# Mus musculus Pkd2 (Polycystin-2)

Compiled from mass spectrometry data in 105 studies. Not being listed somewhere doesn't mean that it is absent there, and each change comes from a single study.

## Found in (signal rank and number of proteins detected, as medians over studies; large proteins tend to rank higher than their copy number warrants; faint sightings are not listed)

- circle of Willis [no. 790 of 4000 (1 study)]
- fibroblasts [no. 1400 of 7900 (1 study)]
- podocytes [no. 1400 of 7400 (1 study)]
- pulmonary artery smooth muscle cells [no. 1100 of 2200 (1 study)]
- MIN6 cells [no. 2300 of 8300 (1 study)]
- aorta [no. 1900 of 4800 (1 study)]
- GT1-7 cells [no. 1900 of 4200 (1 study)]
- lymph node fibroblastic reticular cells [no. 1600 of 2800 (1 study)]
- glomerulus [no. 2400 of 6100 (3 studies, 1200 to 2800)]
- kidney tubules [no. 2400 of 6100 (2 studies)]
- embryonic fibroblasts [no. 2500 of 6600 (16 studies, middle half 2000 to 3000)]
- cortical astrocytes [no. 2500 of 6500 (1 study)]
- glomeruli [no. 3100 of 9700 (1 study)]
- mesangial cells [no. 2100 of 3500 (1 study)]
- NIH-3T3 cells [no. 2600 of 5300 (4 studies, 1100 to 3400)]
- NSC-34 cells [no. 2900 of 6300 (1 study)]
- tenocytes [no. 2800 of 6200 (1 study)]
- RAW264.7 cells [no. 1900 of 2800 (1 study)]
- mini-oocytes [no. 2800 of 6000 (1 study)]
- astrocytes [no. 3000 of 6800 (2 studies, 2200 to 3800)]
- calvarial osteoblasts [no. 2600 of 4800 (1 study)]
- pancreatic cancer cells [no. 3200 of 7100 (1 study)]
- kidney [no. 3200 of 6600 (13 studies, middle half 2800 to 4000)]
- MEF cells [no. 2800 of 5100 (1 study)]
- hepatoma cells [no. 3700 of 8600 (1 study)]
- embryo head [no. 3500 of 7400 (1 study)]
- IMG microglial cells [no. 3800 of 8300 (1 study)]
- lung [no. 3500 of 7000 (9 studies, middle half 3000 to 3500)]
- nucleus pulposus [no. 2700 of 4300 (1 study)]
- Hepa 1-6 cells [no. 3800 of 7800 (1 study)]
- kidney glomerulus [no. 4000 of 8800 (1 study)]
- N9 microglia [no. 3500 of 6300 (1 study)]
- glomerular endothelial cells [no. 2800 of 4000 (1 study)]
- small intestine [no. 3700 of 6900 (1 study)]
- sciatic nerve [no. 3800 of 7000 (3 studies, 3300 to 3900)]
- thoracic aorta [no. 4100 of 7900 (1 study)]
- liver [no. 3600 of 5700 (3 studies, 3200 to 6200)]
- testis [no. 4500 of 8600 (1 study)]
- CD8+ T cells [no. 4400 of 7700 (1 study)]
- lung fibroblasts [no. 4200 of 7100 (1 study)]
- C2C12 cells [no. 4300 of 7200 (1 study)]
- cardiac outflow tract [no. 4000 of 6200 (1 study)]
- pancreatic epithelial cells [no. 3700 of 5400 (1 study)]
- E0771 cells [no. 4100 of 6000 (1 study)]
- forebrain [no. 4700 of 7600 (1 study)]
- pancreatic islets [no. 5000 of 8500 (2 studies, 4600 to 5300)]
- bone marrow-derived macrophages [no. 4900 of 7800 (1 study)]
- visceral adipose tissue [no. 5200 of 8700 (1 study)]
- spermatocytes [no. 4600 of 7000 (1 study)]
- embryonic stem cells [no. 4500 of 6700 (2 studies, 4200 to 4800)]
- brain endothelial cells [no. 4800 of 7200 (1 study)]
- brain [no. 5100 of 8000 (2 studies, 3300 to 6900)]
- dorsal root ganglion [no. 5400 of 8800 (2 studies, 5200 to 5600)]
- subcutaneous adipose tissue [no. 5400 of 8700 (1 study)]
- hippocampal neurons [no. 5200 of 8000 (1 study)]
- stomach [no. 5300 of 8000 (2 studies, 5200 to 5400)]
- B16-F10 cells [no. 5100 of 7400 (1 study)]
- ovary [no. 5300 of 7900 (1 study)]
- brown adipose tissue [no. 5400 of 7900 (1 study)]
- intestine [no. 5500 of 8000 (1 study)]
- striatum [no. 6000 of 8800 (1 study)]

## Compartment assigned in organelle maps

- endoplasmic reticulum and golgi apparatus [E14TG2a cells]

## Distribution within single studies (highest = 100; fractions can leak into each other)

- kidney 100, brain 35, liver 30
- kidney 100, brain 40, liver 40
- sciatic nerve 100, dorsal root ganglion 45, paw skin 27, dorsal spinal cord 17
- fractions of 4T1 cells: motile vesicles 100, 2800 g pellet 52, blebbisomes 37, large extracellular vesicles 23, down to small extracellular vesicles 10

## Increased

- Compound 27 Elovl1 inhibitor (7 days) vs vehicle [membrane fraction of bone marrow cells from INR leukemic mice co-cultured with bone marrow endothelial cells]: 1.6x (n=3)
- Lsd1 knockout vs wild type [mouse CCE embryonic stem cells]: 1.5x (n=4)
- 32 °C vs 37 °C, both in 350 mOsm/l medium [quiescent primary lung fibroblasts from mice, grown to confluence in culture]: 1.4x (n=2)

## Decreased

- DSS colitis day 10 vs healthy [decellularized extracellular matrix of colon from mice]: 3x (n=5)
- day 3 vs day 0 of reprogramming, wild-type [mouse embryonic fibroblasts and early iPSC colonies during reprogramming with Yamanaka factors]: 2.4x (n=3)
- day 3 vs day 0 of reprogramming, CYLD-deficient [mouse embryonic fibroblasts and early iPSC colonies during reprogramming with Yamanaka factors]: 1.8x (n=3)
- 72 h of epiblast-like cell induction vs untreated [mouse embryonic stem cells (E14TG2a) differentiated towards epiblast-like cells]: quantified only in 0 min (n=4)
- wild-type LSD1 rescue vs Lsd1 knockout [mouse CCE embryonic stem cells]: 1.5x (n=4)
- catalytic-mutant LSD1 (A540E/K662A) rescue vs Lsd1 knockout [mouse CCE embryonic stem cells]: 1.4x (n=4)

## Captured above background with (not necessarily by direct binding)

- anti-GR pull-down vs IgG pull-down, in wild-type cells [anti-GR ChIP pull-downs from mouse embryonic fibroblasts]: quantified only in wild-type GR (n=3)

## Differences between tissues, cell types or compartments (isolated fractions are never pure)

- MoVes vs small EVs [extracellular vesicles from mouse 4T1 breast cancer cells]: 9.9x higher (n=3)
- MoVes vs large EVs [extracellular vesicles from mouse 4T1 breast cancer cells]: 3.6x higher (n=3)
- kidney vs brain [Mus musculus]: 2.8x higher (n=2)
- kidney vs brain [Mus musculus]: 2.4x higher (n=2)
- kidney vs liver, ZT10 [Mus musculus nuclear extract]: 4.6x higher (n=3)
- mesangial cells vs endothelial cells [Mus musculus]: 1.7x higher (n=5)

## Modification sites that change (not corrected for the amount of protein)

- S164 phosphorylation (O35245): chronic insulin vs untreated, both insulin-stimulated [mouse 3T3-L1 adipocytes differentiated in culture]: 14x higher (n=4)
- S18 phosphorylation (O35245): HBSS starvation (1 h) vs fed DMEM, in ULK1-re-expressing cells [ULK1/ULK2 double knockout mouse embryonic fibroblasts]: 1.7x lower (n=5)
- S699 phosphorylation (O35245): human ULK1 re-expression vs vector control, both starved in HBSS [ULK1/ULK2 double knockout mouse embryonic fibroblasts]: 22x higher (n=5)
- S70 phosphorylation (O35245): HBSS starvation (1 h) vs fed DMEM, in ULK1-re-expressing cells [ULK1/ULK2 double knockout mouse embryonic fibroblasts]: 2.1x lower (n=5)
- S70 and/or S72 phosphorylation (O35245): 32 °C vs 37 °C, both in 350 mOsm/l medium [quiescent primary lung fibroblasts from mice, grown to confluence in culture]: 1.5x higher (n=2)
- S810 phosphorylation (O35245): dexamethasone vs untreated, both insulin-stimulated [mouse 3T3-L1 adipocytes differentiated in culture]: 1.6x lower (n=4)
- S810 phosphorylation (O35245): TNF vs untreated, both insulin-stimulated [mouse 3T3-L1 adipocytes differentiated in culture]: 2.6x higher (n=4)
- S810 phosphorylation (O35245): dexamethasone vs untreated, both unstimulated [mouse 3T3-L1 adipocytes differentiated in culture]: 1.9x lower (n=4)
- S810 phosphorylation (O35245): TNF vs untreated, both unstimulated [mouse 3T3-L1 adipocytes differentiated in culture]: 1.8x higher (n=4)
- S810 phosphorylation (O35245): TrkC D240A;D242A knock-in vs wild type [cortex of 4-6 week-old mice]: 1.4x lower (n=4)
- S810 phosphorylation (O35245): 32 °C vs 37 °C, both in 350 mOsm/l medium [quiescent primary lung fibroblasts from mice, grown to confluence in culture]: 1.8x higher (n=2)
- S827 phosphorylation (O35245): 32 °C vs 37 °C, both in 350 mOsm/l medium [quiescent primary lung fibroblasts from mice, grown to confluence in culture]: 1.7x higher (n=2)